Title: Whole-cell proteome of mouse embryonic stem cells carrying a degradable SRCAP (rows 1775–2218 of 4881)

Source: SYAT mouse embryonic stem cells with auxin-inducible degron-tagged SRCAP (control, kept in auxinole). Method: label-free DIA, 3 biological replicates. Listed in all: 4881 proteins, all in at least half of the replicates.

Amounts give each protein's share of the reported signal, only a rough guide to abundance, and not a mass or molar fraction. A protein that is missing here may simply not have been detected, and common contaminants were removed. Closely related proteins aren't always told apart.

1775. Pcmt1, Protein-L-isoaspartate(D-aspartate) O-methyltransferase	61 ppm
1776. Wdr33, pre-mRNA 3' end processing protein WDR33	61 ppm
1777. Lyar, Cell growth-regulating nucleolar protein	61 ppm
1778. Suz12, Polycomb protein Suz12	61 ppm
1779. Ndufa8, NADH dehydrogenase [ubiquinone] 1 alpha subcomplex subunit 8	61 ppm
1780. Nploc4, Nuclear protein localization protein 4 homolog	61 ppm
1781. Phf23, PHD finger protein 23	61 ppm
1782. Anxa2, Annexin A2	61 ppm
1783. Copb2, Coatomer subunit beta'	61 ppm
1784. Actr5, Actin-related protein 5	61 ppm
1785. Oxct1, Succinyl-CoA:3-ketoacid coenzyme A transferase 1, mitochondrial	61 ppm
1786. Imp4, U3 small nucleolar ribonucleoprotein protein IMP4	61 ppm
1787. Klhdc4, Kelch domain-containing protein 4	61 ppm
1788. Sec23a, Protein transport protein Sec23A	61 ppm
1789. Cdh1, Cadherin-1	61 ppm
1790. Cip2a, Protein CIP2A	61 ppm
1791. Ap1m2, AP-1 complex subunit mu-2	61 ppm
1792. Metap1, Methionine aminopeptidase 1	61 ppm
1793. Hmgn5, High mobility group nucleosome-binding domain-containing protein 5	61 ppm
1794. Tmod3, Tropomodulin-3	61 ppm
1795. Yme1l1, ATP-dependent zinc metalloprotease YME1L1	61 ppm
1796. Srp72, Signal recognition particle subunit SRP72	61 ppm
1797. Hmgb3, High mobility group protein B3	61 ppm
1798. Ctdspl2, CTD small phosphatase-like protein 2	60 ppm
1799. Strbp, Spermatid perinuclear RNA-binding protein	60 ppm
1800. Dhx8, ATP-dependent RNA helicase DHX8	60 ppm
1801. Aldh7a1, Alpha-aminoadipic semialdehyde dehydrogenase	60 ppm
1802. Arpc1b, Actin-related protein 2/3 complex subunit 1B	60 ppm
1803. Nsun5, 28S rRNA (cytosine-C(5))-methyltransferase	60 ppm
1804. Nol7, U3 small nucleolar RNA-associated protein NOL7	60 ppm
1805. Tarbp2, RISC-loading complex subunit TARBP2	60 ppm
1806. Pdhx, Pyruvate dehydrogenase protein X component, mitochondrial	60 ppm
1807. Scaf11, SR-related CTD-associated factor 11	60 ppm
1808. Prim1, DNA primase small subunit	60 ppm
1809. Ptbp3, Polypyrimidine tract-binding protein 3	60 ppm
1810. Aim2, Interferon-inducible protein AIM2	60 ppm
1811. Arfip1, Arfaptin-1	60 ppm
1812. Chd1l, Chromodomain-helicase-DNA-binding protein 1-like	59 ppm
1813. Echs1, Enoyl-CoA hydratase, mitochondrial	59 ppm
1814. Ak6, Adenylate kinase isoenzyme 6	59 ppm
1815. Cltb, Clathrin light chain B	59 ppm
1816. Baz2a, Bromodomain adjacent to zinc finger domain protein 2A	59 ppm
1817. Cpsf2, Cleavage and polyadenylation specificity factor subunit 2	59 ppm
1818. Urb1, Nucleolar pre-ribosomal-associated protein 1	59 ppm
1819. Rcl1, RNA 3'-terminal phosphate cyclase-like protein	59 ppm
1820. Gcat, 2-amino-3-ketobutyrate coenzyme A ligase, mitochondrial	59 ppm
1821. Aurkb, Aurora kinase B	59 ppm
1822. Ubfd1, Ubiquitin domain-containing protein UBFD1	59 ppm
1823. Czib, CXXC motif containing zinc binding protein	59 ppm
1824. Tfe3, Transcription factor E3	59 ppm
1825. Tcea3, Transcription elongation factor A protein 3	59 ppm
1826. Smc6, Structural maintenance of chromosomes protein 6	59 ppm
1827. Lsm8, U6 snRNA-associated Sm-like protein LSm8	59 ppm
1828. Ndufv1, NADH dehydrogenase [ubiquinone] flavoprotein 1, mitochondrial	59 ppm
1829. Bud31, Protein BUD31 homolog	59 ppm
1830. Nes, Nestin	59 ppm
1831. Trmt5, tRNA (guanine(37)-N(1))-methyltransferase	59 ppm
1832. Fkbp8, Peptidyl-prolyl cis-trans isomerase FKBP8	59 ppm
1833. Elp3, Elongator complex protein 3	59 ppm
1834. Stk26, Serine/threonine-protein kinase 26	59 ppm
1835. Fth1, Ferritin heavy chain	58 ppm
1836. Dido1, Death-inducer obliterator 1	58 ppm
1837. Nufip1, FMR1-interacting protein NUFIP1	58 ppm
1838. Wdr75, WD repeat-containing protein 75	58 ppm
1839. Ncbp3, Nuclear cap-binding protein subunit 3	58 ppm
1840. Rbmx2, RNA-binding motif protein, X-linked 2	58 ppm
1841. Arf6, ADP-ribosylation factor 6	58 ppm
1842. Gdf3, Growth/differentiation factor 3	58 ppm
1843. Sgpl1, Sphingosine-1-phosphate lyase 1	58 ppm
1844. Lsm14b, Protein LSM14 homolog B	58 ppm
1845. Tbca, Tubulin-specific chaperone A	58 ppm
1846. Dpysl2, Dihydropyrimidinase-related protein 2	58 ppm
1847. Vps29, Vacuolar protein sorting-associated protein 29	58 ppm
1848. Osgep, tRNA N6-adenosine threonylcarbamoyltransferase	58 ppm
1849. Pnpt1, Polyribonucleotide nucleotidyltransferase 1, mitochondrial	58 ppm
1850. Setd1a, Histone-lysine N-methyltransferase SETD1A	58 ppm
1851. Trmt6, tRNA (adenine(58)-N(1))-methyltransferase non-catalytic subunit TRM6	58 ppm
1852. Larp4, La-related protein 4	58 ppm
1853. Nmral1, NmrA-like family domain-containing protein 1	58 ppm
1854. Zranb2, Zinc finger Ran-binding domain-containing protein 2	58 ppm
1855. Ndufa2, NADH dehydrogenase [ubiquinone] 1 alpha subcomplex subunit 2	57 ppm
1856. Galm, Galactose mutarotase	57 ppm
1857. Srcap, Snf2-related CREBBP activator protein	57 ppm
1858. Tyms, Thymidylate synthase	57 ppm
1859. Hsbp1, Heat shock factor-binding protein 1	57 ppm
1860. Nsd1, Histone-lysine N-methyltransferase, H3 lysine-36 specific	57 ppm
1861. Dnajc11, DnaJ homolog subfamily C member 11	57 ppm
1862. Atp2b1, Plasma membrane calcium-transporting ATPase 1	57 ppm
1863. Sms, Spermine synthase	57 ppm
1864. Esd, S-formylglutathione hydrolase	57 ppm
1865. Cops6, COP9 signalosome complex subunit 6	57 ppm
1866. Bdh1, D-beta-hydroxybutyrate dehydrogenase, mitochondrial	57 ppm
1867. Faf2, FAS-associated factor 2	57 ppm
1868. Ogdhl, Oxoglutarate dehydrogenase (succinyl-transferring)	57 ppm
1869. Asah1, Acid ceramidase	57 ppm
1870. Ap2a2, AP-2 complex subunit alpha-2	57 ppm
1871. Ppm1a, Protein phosphatase 1A	57 ppm
1872. Pacsin2, Protein kinase C and casein kinase substrate in neurons protein 2	57 ppm
1873. Plod1, Procollagen-lysine,2-oxoglutarate 5-dioxygenase 1	57 ppm
1874. Tacc3, Transforming acidic coiled-coil-containing protein 3	57 ppm
1875. Asrgl1, Isoaspartyl peptidase/L-asparaginase	57 ppm
1876. Vps72, Vacuolar protein sorting-associated protein 72 homolog	57 ppm
1877. Myh14, Myosin-14	57 ppm
1878. Ddx28, Probable ATP-dependent RNA helicase DDX28	57 ppm
1879. Dhrs7b, Dehydrogenase/reductase SDR family member 7B	57 ppm
1880. Ckap4, Cytoskeleton-associated protein 4	57 ppm
1881. Pold1, DNA polymerase delta catalytic subunit	56 ppm
1882. Mesd, LRP chaperone MESD	56 ppm
1883. Mov10, Putative helicase MOV-10	56 ppm
1884. Pald1, Paladin	56 ppm
1885. Dctn1, Dynactin subunit 1	56 ppm
1886. Pola1, DNA polymerase alpha catalytic subunit	56 ppm
1887. Sap30bp, SAP30-binding protein	56 ppm
1888. Ago2, Protein argonaute-2	56 ppm
1889. Thumpd3, tRNA (guanine(6)-N(2))-methyltransferase THUMP3	56 ppm
1890. Gnpat, Dihydroxyacetone phosphate acyltransferase	56 ppm
1891. Ung, Uracil-DNA glycosylase	56 ppm
1892. Lrpap1, Alpha-2-macroglobulin receptor-associated protein	56 ppm
1893. Jup, Junction plakoglobin	56 ppm
1894. Sdf2l1, Stromal cell-derived factor 2-like protein 1	56 ppm
1895. Clptm1, Putative lipid scramblase CLPTM1	56 ppm
1896. Cd2bp2, CD2 antigen cytoplasmic tail-binding protein 2	56 ppm
1897. Pfdn4, Prefoldin subunit 4	56 ppm
1898. Nup133, Nuclear pore complex protein Nup133	56 ppm
1899. Nup42, Nucleoporin NUP42	55 ppm
1900. Emc8, ER membrane protein complex subunit 8	55 ppm
1901. Klf5, Krueppel-like factor 5	55 ppm
1902. Uqcrfs1, Cytochrome b-c1 complex subunit Rieske, mitochondrial	55 ppm
1903. Ipo4, Importin-4	55 ppm
1904. Afg3l1, Mitochondrial inner membrane m-AAA protease component AFG3L1	55 ppm
1905. Ap1g1, AP-1 complex subunit gamma-1	55 ppm
1906. Impa2, Inositol monophosphatase 2	55 ppm
1907. Lrrc40, Leucine-rich repeat-containing protein 40	55 ppm
1908. Pycr3, Pyrroline-5-carboxylate reductase 3	55 ppm
1909. Exoc4, Exocyst complex component 4	55 ppm
1910. Map7, Ensconsin	55 ppm
1911. Plcg2, 1-phosphatidylinositol 4,5-bisphosphate phosphodiesterase gamma-2	55 ppm
1912. Exosc7, Exosome complex exonuclease RRP42	55 ppm
1913. Sap130, Histone deacetylase complex subunit SAP130	55 ppm
1914. Dnm2, Dynamin-2	55 ppm
1915. Kpna6, Importin subunit alpha-7	55 ppm
1916. Ppp5c, Serine/threonine-protein phosphatase 5	55 ppm
1917. Psmd2, 26S proteasome non-ATPase regulatory subunit 2	55 ppm
1918. Slc38a4, Sodium-coupled neutral amino acid transporter 4	55 ppm
1919. Lactb2, Endoribonuclease LACTB2	55 ppm
1920. Atad5, ATPase family AAA domain-containing protein 5	55 ppm
1921. Psmg2, Proteasome assembly chaperone 2	55 ppm
1922. Ppm1b, Protein phosphatase 1B	55 ppm
1923. Luc7l3, Luc7-like protein 3	55 ppm
1924. Ampd2, AMP deaminase 2	55 ppm
1925. Nom1, Nucleolar MIF4G domain-containing protein 1	55 ppm
1926. Dnaaf10, Dynein axonemal assembly factor 10	55 ppm
1927. Nckap1, Nck-associated protein 1	55 ppm
1928. Far1, Fatty acyl-CoA reductase 1	55 ppm
1929. Cndp2, Cytosolic non-specific dipeptidase	55 ppm
1930. Upf2, Regulator of nonsense transcripts 2	55 ppm
1931. Aqr, RNA helicase aquarius	55 ppm
1932. Abi1, Abl interactor 1	55 ppm
1933. Cenpv, Centromere protein V	55 ppm
1934. Prune1, Exopolyphosphatase PRUNE1	55 ppm
1935. Tmed10, Transmembrane emp24 domain-containing protein 10	55 ppm
1936. Pcbp4, Poly(rC)-binding protein 4	55 ppm
1937. Cttn, Src substrate cortactin	55 ppm
1938. Gle1, mRNA export factor GLE1	55 ppm
1939. Ptpn2, Tyrosine-protein phosphatase non-receptor type 2	55 ppm
1940. Vps36, Vacuolar protein-sorting-associated protein 36	54 ppm
1941. Trip10, Cdc42-interacting protein 4	54 ppm
1942. Rnf114, E3 ubiquitin-protein ligase RNF114	54 ppm
1943. Eif2s3y, Eukaryotic translation initiation factor 2 subunit 3, Y-linked	54 ppm
1944. Adgb, Androglobin	54 ppm, found in 2 of 3
1945. Lrrc57, Leucine-rich repeat-containing protein 57	54 ppm
1946. Nup58, Nucleoporin p58/p45	54 ppm
1947. Eif2b4, Translation initiation factor eIF2B subunit delta	54 ppm
1948. Mga, MAX gene-associated protein	54 ppm
1949. Gemin5, Gem-associated protein 5	54 ppm
1950. Mix23, Protein MIX23	54 ppm
1951. Znf281, Zinc finger protein 281	54 ppm
1952. Sntb2, Beta-2-syntrophin	54 ppm
1953. Rnf40, E3 ubiquitin-protein ligase BRE1B	54 ppm
1954. Lypla2, Acyl-protein thioesterase 2	54 ppm
1955. Cdc27, Cell division cycle protein 27 homolog	54 ppm
1956. Ccnb1, G2/mitotic-specific cyclin-B1	54 ppm
1957. Ints9, Integrator complex subunit 9	54 ppm
1958. Hspa1b, Heat shock 70 kDa protein 1B	54 ppm
1959. Sumf2, Inactive C-alpha-formylglycine-generating enzyme 2	53 ppm
1960. Eif2b2, Translation initiation factor eIF2B subunit beta	53 ppm
1961. Rrm2, Ribonucleoside-diphosphate reductase subunit M2	53 ppm
1962. Kmt2b, Histone-lysine N-methyltransferase 2B	53 ppm
1963. Erh, Enhancer of rudimentary homolog	53 ppm
1964. Mrps25, Small ribosomal subunit protein mS25	53 ppm
1965. Mrps27, Small ribosomal subunit protein mS27	53 ppm
1966. Tagln, Transgelin	53 ppm
1967. Arhgef7, Rho guanine nucleotide exchange factor 7	53 ppm
1968. Ndufa10, NADH dehydrogenase [ubiquinone] 1 alpha subcomplex subunit 10, mitochondrial	53 ppm
1969. Polr1b, DNA-directed RNA polymerase I subunit RPA2	53 ppm
1970. Nucb1, Nucleobindin-1	53 ppm
1971. Mrps16, Small ribosomal subunit protein bS16m	53 ppm
1972. Adprs, ADP-ribosylhydrolase ARH3	53 ppm
1973. Ppp1r12a, Protein phosphatase 1 regulatory subunit 12A	53 ppm
1974. Kri1, Protein KRI1 homolog	53 ppm
1975. Kti12, Protein KTI12 homolog	53 ppm
1976. Phf3, PHD finger protein 3	53 ppm
1977. Cnot10, CCR4-NOT transcription complex subunit 10	53 ppm
1978. Eif4e2, Eukaryotic translation initiation factor 4E type 2	53 ppm
1979. Pole3, DNA polymerase epsilon subunit 3	53 ppm
1980. H2bu2, H2B.U histone 2	53 ppm
1981. Psme2, Proteasome activator complex subunit 2	52 ppm
1982. Iars2, Isoleucine--tRNA ligase, mitochondrial	52 ppm
1983. Diaph1, Protein diaphanous homolog 1	52 ppm
1984. Naa35, N-alpha-acetyltransferase 35, NatC auxiliary subunit	52 ppm
1985. Rsrc2, Arginine/serine-rich coiled-coil protein 2	52 ppm
1986. Nusap1, Nucleolar and spindle-associated protein 1	52 ppm
1987. Smpd4, Sphingomyelin phosphodiesterase 4	52 ppm
1988. H1f10, H1 histone family, member X	52 ppm
1989. Ilk, Scaffold protein ILK	52 ppm
1990. Ahcyl1, S-adenosylhomocysteine hydrolase-like protein 1	52 ppm
1991. Timeless, Protein timeless homolog	52 ppm
1992. Abracl, Costars family protein ABRACL	52 ppm
1993. Pum1, Pumilio homolog 1	52 ppm
1994. Cfl2, Cofilin-2	52 ppm
1995. Kdm1a, Lysine-specific histone demethylase 1A	52 ppm
1996. Kdm3a, Lysine-specific demethylase 3A	52 ppm
1997. Mtch2, Mitochondrial carrier homolog 2	52 ppm
1998. Tprkb, EKC/KEOPS complex subunit Tprkb	52 ppm
1999. Leo1, RNA polymerase-associated protein LEO1	52 ppm
2000. Tpm2, Tropomyosin beta chain	52 ppm
2001. Mmut, Methylmalonyl-CoA mutase, mitochondrial	52 ppm
2002. Kpna1, Importin subunit alpha-5	52 ppm
2003. Nle1, Notchless protein homolog 1	52 ppm
2004. Rab21, Ras-related protein Rab-21	52 ppm
2005. Scrib, Protein scribble homolog	52 ppm
2006. Esco2, N-acetyltransferase ESCO2	52 ppm
2007. Dnajb1, DnaJ homolog subfamily B member 1	52 ppm
2008. Brox, BRO1 domain-containing protein BROX	52 ppm
2009. Sfxn1, Sideroflexin-1	52 ppm
2010. Ttc27, Tetratricopeptide repeat protein 27	52 ppm
2011. Rprd2, Regulation of nuclear pre-mRNA domain-containing protein 2	52 ppm
2012. Atp6v1g1, V-type proton ATPase subunit G 1	52 ppm
2013. Gatad2b, Transcriptional repressor p66-beta	52 ppm
2014. Pls3, Plastin-3	51 ppm
2015. Unc119, Protein unc-119 homolog A	51 ppm
2016. Kmt2c, Histone-lysine N-methyltransferase 2C	51 ppm
2017. Ints2, Integrator complex subunit 2	51 ppm
2018. Ppm1f, Protein phosphatase 1F	51 ppm
2019. Ppil3, Peptidyl-prolyl cis-trans isomerase-like 3	51 ppm
2020. Hpcal1, Hippocalcin-like protein 1	51 ppm
2021. Fmr1, Fragile X messenger ribonucleoprotein 1	51 ppm
2022. Stat3, Signal transducer and activator of transcription 3	51 ppm
2023. Sde2, Splicing regulator SDE2	51 ppm
2024. Rnpep, Aminopeptidase B	51 ppm
2025. Gstm2, Glutathione S-transferase Mu 2	51 ppm
2026. Slc27a4, Long-chain fatty acid transport protein 4	51 ppm
2027. Ppme1, Protein phosphatase methylesterase 1	51 ppm
2028. Lin7c, Protein lin-7 homolog C	51 ppm
2029. Grhl2, Grainyhead-like protein 2 homolog	51 ppm
2030. Oat, Ornithine aminotransferase, mitochondrial	51 ppm
2031. Eif1ax, Eukaryotic translation initiation factor 1A, X-chromosomal	51 ppm
2032. Thoc6, THO complex subunit 6 homolog	51 ppm
2033. Rpe, Ribulose-phosphate 3-epimerase	51 ppm
2034. Macf1, Microtubule-actin cross-linking factor 1, isoforms 1/2/3/4	51 ppm
2035. Cisd3, CDGSH iron-sulfur domain-containing protein 3, mitochondrial	51 ppm
2036. Nfatc2ip, NFATC2-interacting protein	51 ppm
2037. Ppig, Peptidyl-prolyl cis-trans isomerase G	51 ppm
2038. Mcl1, Induced myeloid leukemia cell differentiation protein Mcl-1 homolog	51 ppm
2039. Coro7, Coronin-7	50 ppm
2040. Sptbn2, Spectrin beta chain	50 ppm
2041. Cisd2, CDGSH iron-sulfur domain-containing protein 2	50 ppm
2042. Icam1, Intercellular adhesion molecule 1	50 ppm
2043. Nt5c, 5'(3')-deoxyribonucleotidase, cytosolic type	50 ppm
2044. Napa, Alpha-soluble NSF attachment protein	50 ppm
2045. Rexo2, Oligoribonuclease, mitochondrial	50 ppm
2046. Dpf2, Zinc finger protein ubi-d4	50 ppm
2047. Pdlim5, PDZ and LIM domain protein 5	50 ppm
2048. Ccdc97, Coiled-coil domain-containing protein 97	50 ppm
2049. Acat1, Acetyl-CoA acetyltransferase, mitochondrial	50 ppm
2050. Gabpa, GA-binding protein alpha chain	50 ppm
2051. Lmna, Prelamin-A/C	50 ppm
2052. Mrpl45, Large ribosomal subunit protein mL45	50 ppm
2053. Mrps5, Small ribosomal subunit protein uS5m	50 ppm
2054. Tdp2, Tyrosyl-DNA phosphodiesterase 2	50 ppm
2055. Scpep1, Retinoid-inducible serine carboxypeptidase	50 ppm
2056. 2310022A10Rik, RIKEN cDNA 2310022A10 gene	50 ppm
2057. Ckap2, Cytoskeleton-associated protein 2	50 ppm
2058. Poglut2, Protein O-glucosyltransferase 2	50 ppm
2059. Acaca, Acetyl-CoA carboxylase 1	50 ppm
2060. Aip, AH receptor-interacting protein	50 ppm
2061. Hp1bp3, Heterochromatin protein 1-binding protein 3	50 ppm
2062. Lsm1, U6 snRNA-associated Sm-like protein LSm1	50 ppm
2063. Podxl, Podocalyxin	50 ppm
2064. Mettl13, eEF1A lysine and N-terminal methyltransferase	49 ppm
2065. Cfap20, Cilia- and flagella-associated protein 20	49 ppm
2066. Rnf20, E3 ubiquitin-protein ligase BRE1A	49 ppm
2067. Arglu1, Arginine and glutamate-rich protein 1	49 ppm
2068. Fblim1, Filamin-binding LIM protein 1	49 ppm
2069. Sec23b, Protein transport protein Sec23B	49 ppm
2070. Phf14, PHD finger protein 14	49 ppm
2071. Eno3, Beta-enolase	49 ppm
2072. Pole, DNA polymerase epsilon catalytic subunit A	49 ppm
2073. Taf7, Transcription initiation factor TFIID subunit 7	49 ppm
2074. Enah, Protein enabled homolog	49 ppm
2075. Nelfa, Negative elongation factor A	49 ppm
2076. Ndufa5, NADH dehydrogenase [ubiquinone] 1 alpha subcomplex subunit 5	49 ppm
2077. Nhlrc2, NHL repeat-containing protein 2	49 ppm
2078. Dynlrb1, Dynein light chain roadblock-type 1	49 ppm
2079. Vps26a, Vacuolar protein sorting-associated protein 26A	49 ppm
2080. Stx12, Syntaxin-12	49 ppm
2081. Tpp1, Tripeptidyl-peptidase 1	49 ppm
2082. Isy1, Pre-mRNA-splicing factor ISY1 homolog	49 ppm
2083. Pcca, Propionyl-CoA carboxylase alpha chain, mitochondrial	49 ppm
2084. Polr1a, DNA-directed RNA polymerase I subunit RPA1	49 ppm
2085. Stam2, Signal transducing adapter molecule 2	49 ppm
2086. Znf280c, Zinc finger protein 280C	48 ppm
2087. Mrps6, Small ribosomal subunit protein bS6m	48 ppm
2088. Faf1, FAS-associated factor 1	48 ppm
2089. Ak4, Adenylate kinase 4, mitochondrial	48 ppm
2090. Arhgef2, Rho guanine nucleotide exchange factor 2	48 ppm
2091. Usp28, Ubiquitin carboxyl-terminal hydrolase 28	48 ppm
2092. Kif13b, Kinesin family member 13B	48 ppm
2093. Sec24c, Sec24-related gene family, member C (S. cerevisiae)	48 ppm
2094. Gcc1, GRIP and coiled-coil domain-containing protein 1	48 ppm
2095. Ubxn1, UBX domain-containing protein 1	48 ppm
2096. Pom121, Nuclear envelope pore membrane protein POM 121	48 ppm
2097. Chmp4b, Charged multivesicular body protein 4b	48 ppm
2098. Ube2r2, Ubiquitin-conjugating enzyme E2 R2	48 ppm
2099. Acot13, Acyl-coenzyme A thioesterase 13	48 ppm
2100. Ttll12, Tubulin--tyrosine ligase-like protein 12	48 ppm
2101. Spin1, Spindlin-1	48 ppm
2102. Strn4, Striatin-4	48 ppm
2103. Gm50478, Predicted gene, 50478	48 ppm
2104. Gga1, ADP-ribosylation factor-binding protein GGA1	48 ppm
2105. Rbbp5, Retinoblastoma-binding protein 5	48 ppm
2106. Rbm5, RNA-binding protein 5	48 ppm
2107. Dlgap5, Disks large-associated protein 5	48 ppm
2108. Gabarapl2, Gamma-aminobutyric acid receptor-associated protein-like 2	48 ppm
2109. Bacc1, BPTF-associated chromatin complex component 1	48 ppm
2110. Nup85, Nuclear pore complex protein Nup85	48 ppm
2111. Eif1ad, Probable RNA-binding protein EIF1AD	48 ppm
2112. Map1b, Microtubule-associated protein 1B	48 ppm
2113. Cnpy3, Protein canopy homolog 3	48 ppm
2114. Ap3b1, AP-3 complex subunit beta-1	48 ppm
2115. Eif2b5, Translation initiation factor eIF2B subunit epsilon	48 ppm
2116. Kdm4c, Lysine-specific demethylase 4C	48 ppm
2117. Ppp2r5c, Serine/threonine-protein phosphatase 2A 56 kDa regulatory subunit gamma isoform	47 ppm
2118. Alpl, Alkaline phosphatase, tissue-nonspecific isozyme	47 ppm
2119. Ctsa, Lysosomal protective protein	47 ppm
2120. Naa25, N-alpha-acetyltransferase 25, NatB auxiliary subunit	47 ppm
2121. Mrpl22, Large ribosomal subunit protein uL22m	47 ppm
2122. Parp2, Poly [ADP-ribose] polymerase 2	47 ppm
2123. Mrps9, Small ribosomal subunit protein uS9m	47 ppm
2124. Slirp, SRA stem-loop-interacting RNA-binding protein, mitochondrial	47 ppm
2125. Mrps7, Small ribosomal subunit protein uS7m	47 ppm
2126. Eri1, 3'-5' exoribonuclease 1	47 ppm
2127. Copz1, Coatomer subunit zeta-1	47 ppm
2128. Yeats2, YEATS domain-containing protein 2	47 ppm
2129. Phf6, PHD finger protein 6	47 ppm
2130. Edc3, Enhancer of mRNA-decapping protein 3	47 ppm
2131. Eml2, Echinoderm microtubule-associated protein-like 2	47 ppm
2132. Apip, Methylthioribulose-1-phosphate dehydratase	47 ppm
2133. Armc8, Armadillo repeat-containing protein 8	47 ppm
2134. Ehmt1, Histone-lysine N-methyltransferase EHMT1	47 ppm
2135. Trmt10c, tRNA methyltransferase 10 homolog C	47 ppm
2136. Zmym4, Zinc finger MYM-type protein 4	47 ppm
2137. Acsl3, Fatty acid CoA ligase Acsl3	47 ppm
2138. Pard3, Partitioning defective 3 homolog	47 ppm
2139. Brd1, Bromodomain-containing protein 1	47 ppm
2140. Cat, Catalase	47 ppm
2141. Dbnl, Drebrin-like protein	47 ppm
2142. Nipbl, Nipped-B-like protein	47 ppm
2143. Phax, Phosphorylated adapter RNA export protein	47 ppm
2144. Ncbp1, Nuclear cap-binding protein subunit 1	47 ppm
2145. Kif15, Kinesin-like protein KIF15	47 ppm
2146. Utp11, Probable U3 small nucleolar RNA-associated protein 11	47 ppm
2147. Get4, Golgi to ER traffic protein 4 homolog	47 ppm
2148. Tfam, Transcription factor A, mitochondrial	47 ppm
2149. Hbs1l, HBS1-like protein	47 ppm
2150. Brd3, Bromodomain-containing protein 3	47 ppm
2151. Mrpl15, Large ribosomal subunit protein uL15m	46 ppm
2152. Fbxo22, F-box only protein 22	46 ppm
2153. 2410004B18Rik, RIKEN cDNA 2410004B18 gene	46 ppm
2154. Nudt9, ADP-ribose pyrophosphatase, mitochondrial	46 ppm
2155. Ube2o, (E3-independent) E2 ubiquitin-conjugating enzyme UBE2O	46 ppm
2156. Cox11, Cytochrome c oxidase assembly protein COX11, mitochondrial	46 ppm
2157. Pgrmc2, Membrane-associated progesterone receptor component 2	46 ppm
2158. Ubr4, E3 ubiquitin-protein ligase UBR4	46 ppm
2159. Jmjd6, Bifunctional arginine demethylase and lysyl-hydroxylase JMJD6	46 ppm
2160. Anxa3, Annexin A3	46 ppm
2161. Carhsp1, Calcium-regulated heat stable protein 1	46 ppm
2162. Pmpca, Mitochondrial-processing peptidase subunit alpha	46 ppm
2163. Pdk3, [Pyruvate dehydrogenase (acetyl-transferring)] kinase isozyme 3, mitochondrial	46 ppm
2164. Slc7a6os, Probable RNA polymerase II nuclear localization protein SLC7A6OS	46 ppm
2165. Por, NADPH--cytochrome P450 reductase	46 ppm
2166. Itga6, Integrin alpha-6	46 ppm
2167. Hmmr, Hyaluronan mediated motility receptor	46 ppm
2168. Ptpn1, Tyrosine-protein phosphatase non-receptor type 1	46 ppm
2169. 8030462N17Rik, RIKEN cDNA 8030462N17 gene	46 ppm
2170. Pgp, Glycerol-3-phosphate phosphatase	46 ppm
2171. Nub1, NEDD8 ultimate buster 1	46 ppm
2172. Polr1g, DNA-directed RNA polymerase I subunit RPA34	46 ppm
2173. Senp3, Sentrin-specific protease 3	46 ppm
2174. Babam1, BRISC and BRCA1-A complex member 1	46 ppm
2175. Atp5mk, ATP synthase F(0) complex subunit k, mitochondrial	46 ppm
2176. Selenof, Selenoprotein F	46 ppm
2177. Prpf40b, Pre-mRNA-processing factor 40 homolog B	46 ppm
2178. Dbr1, Lariat debranching enzyme	45 ppm
2179. Isoc1, Isochorismatase domain-containing protein 1	45 ppm
2180. Tmem131, Transmembrane protein 131	45 ppm
2181. Pik3c3, Phosphatidylinositol 3-kinase catalytic subunit type 3	45 ppm
2182. Irf2bp1, Interferon regulatory factor 2-binding protein 1	45 ppm
2183. Timm9, Mitochondrial import inner membrane translocase subunit Tim9	45 ppm
2184. Polr2c, DNA-directed RNA polymerase II subunit RPB3	45 ppm
2185. Pfkm, ATP-dependent 6-phosphofructokinase, muscle type	45 ppm
2186. Dennd10, DENN domain-containing protein 10	45 ppm
2187. Cpox, Oxygen-dependent coproporphyrinogen-III oxidase, mitochondrial	45 ppm
2188. Pask, PAS domain-containing serine/threonine-protein kinase	45 ppm
2189. Wapl, Wings apart-like protein homolog	45 ppm
2190. Cirbp, Cold-inducible RNA-binding protein	45 ppm
2191. Dbt, Lipoamide acyltransferase component of branched-chain alpha-keto acid dehydrogenase complex, mitochondrial	45 ppm
2192. Poglut1, Protein O-glucosyltransferase 1	45 ppm
2193. Mettl5, rRNA N(6)-adenosine-methyltransferase METTL5	45 ppm
2194. Coil, Coilin	45 ppm
2195. Psme4, Proteasome activator complex subunit 4	45 ppm
2196. Hs1bp3, HCLS1-binding protein 3	45 ppm
2197. Timm44, Mitochondrial import inner membrane translocase subunit TIM44	45 ppm
2198. Cwf19l1, CWF19-like protein 1	45 ppm
2199. Cpsf4, Cleavage and polyadenylation specificity factor subunit 4	45 ppm
2200. Plbd2, Putative phospholipase B-like 2	45 ppm
2201. Emsy, BRCA2-interacting transcriptional repressor EMSY	45 ppm
2202. Wiz, Protein Wiz	45 ppm
2203. Gab1, GRB2-associated-binding protein 1	45 ppm
2204. Tex30, Testis-expressed protein 30	45 ppm
2205. Ncoa5, Nuclear receptor coactivator 5	44 ppm
2206. Rab5c, Ras-related protein Rab-5C	44 ppm
2207. Wipf2, WAS/WASL-interacting protein family member 2	44 ppm
2208. Ubqln2, Ubiquilin-2	44 ppm
2209. Bckdha, 2-oxoisovalerate dehydrogenase subunit alpha, mitochondrial	44 ppm
2210. Ecpas, Proteasome adapter and scaffold protein ECM29	44 ppm
2211. Fhl1, Four and a half LIM domains protein 1	44 ppm
2212. Pih1d1, PIH1 domain-containing protein 1	44 ppm
2213. Ivns1abp, Influenza virus NS1A-binding protein homolog	44 ppm
2214. Phpt1, 14 kDa phosphohistidine phosphatase	44 ppm
2215. Pold2, DNA polymerase delta subunit 2	44 ppm
2216. Psrc1, Proline/serine-rich coiled-coil protein 1	44 ppm
2217. Cdk4, Cyclin-dependent kinase 4	44 ppm
2218. Tut1, Speckle targeted PIP5K1A-regulated poly(A) polymerase	44 ppm